**Cyp2c70 Cytochrome P450 2C70 in Mus musculus**

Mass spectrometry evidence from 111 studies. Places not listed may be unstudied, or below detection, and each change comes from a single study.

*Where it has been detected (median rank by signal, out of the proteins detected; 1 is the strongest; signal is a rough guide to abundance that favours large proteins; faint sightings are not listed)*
primary hepatocytes — rank 390 of 4900 (2 studies, 350 to 430)
hepatocytes — rank 450 of 5300 (4 studies, 210 to 840)
liver — rank 610 of 4500 (94 studies, middle half 460 to 850)
gastric epithelial cells — rank 730 of 4400 (1 study)
urine — rank 500 of 2000 (1 study)
small intestine — rank 1800 of 6900 (1 study)
liver-recruited macrophages — rank 1700 of 4600 (1 study)

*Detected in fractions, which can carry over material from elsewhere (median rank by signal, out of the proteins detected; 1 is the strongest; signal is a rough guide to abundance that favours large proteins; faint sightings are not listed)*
liver, cytoplasm — rank 510 of 6600 (1 study)
liver, nuclear extract — rank 560 of 6500 (1 study)
primary hepatocytes, insoluble fraction — rank 330 of 2200 (1 study)
liver, mitochondria — rank 380 of 1900 (6 studies, 220 to 440)
liver, membranes — rank 520 of 2400 (1 study)
liver, post-nuclear supernatant — rank 880 of 3800 (1 study)

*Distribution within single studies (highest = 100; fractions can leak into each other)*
liver 100, brain 10, kidney 7
liver 100, brain 17, kidney 17

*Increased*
hymeglusin vs untreated control, in mouse small intestinal organoids grown in culture: 1.9× (n=3)
4 weeks vs 1 week of age, in liver of C57BL/6J mice: 3.8× (n=10)
hepatocyte Tsc1 knockout with RagA GTP vs wild type, in livers of adult female mice after 24 h fasting: 2× (n=4)
high-fat diet with ethanol in drinking water vs untreated, in peptidisc membrane protein library from liver of mice: 3.7× (n=3)
hepatocyte-specific Atg7 knockout vs control, in cytoplasmic fraction of livers from 3-month-old C57BL/6 mice: 2.1×
24 h 2D culture of primary hepatocytes vs whole liver, in primary hepatocytes isolated from liver of adult male C57BL/6NTac mice and 2D-cultured vs liver of adult male C57BL/6NTac mice: 2.3× (n=8)

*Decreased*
CDAHFD vs regular chow, in liver of mice: 2.3× (n=6)
high-fat diet vs normal chow, wild type, in liver of mice: 3.4× (n=5)
CCl4 vs olive oil control, in liver of male C57BL/6 mice: 1.3× (n=3)
high-fat diet alternating with ketogenic diet vs high-fat diet alone, in liver of adult male C57BL/6J mice: 3.6× (n=2)
advanced NASH (fibrotic) vs normal, in liver of mice: 1.5× (n=8)
high-fat diet vs regular chow diet, 6 months, in liver of Ldlr-deficient mice: 2.5× (n=6)
liver-specific Lonp1 knockout vs wild type, in liver of mice: 2.7× (n=3)
long-acting glucagon analogue vs vehicle, chow diet, in liver of mice: 3.4× (n=4)
high-fat diet vs normal chow diet, in liver of mice: 2.6× (n=8)
proximal tubule megalin deletion vs Cre-negative control, before cardiac arrest and CPR, in 24 h urine collections from adult LRP2(fl/fl);apoE-Cre mice: 3.2× (n=2)

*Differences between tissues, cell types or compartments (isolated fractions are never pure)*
kidney vs liver, ZT7, in Mus musculus nuclear extract: quantified only in Liver ZT7 (n=3)
kidney vs liver, ZT10, in Mus musculus nuclear extract: quantified only in Liver ZT10 (n=3)
lobule layer 8 vs lobule layer 1, in hepatocytes sorted by CD73 and E-cadherin from mouse liver: 2× lower (n=5)
liver vs brain, in Mus musculus: 10× higher (n=2)
liver vs brain, in Mus musculus: 6× higher (n=2)
lung vs liver, ZT10, in Mus musculus nuclear extract: quantified only in Liver ZT10 (n=3)

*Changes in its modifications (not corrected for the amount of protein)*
S127 phosphorylation (Q91W64): long-acting glucagon analogue vs vehicle, chow diet, in liver of mice: 2.7× higher (n=4)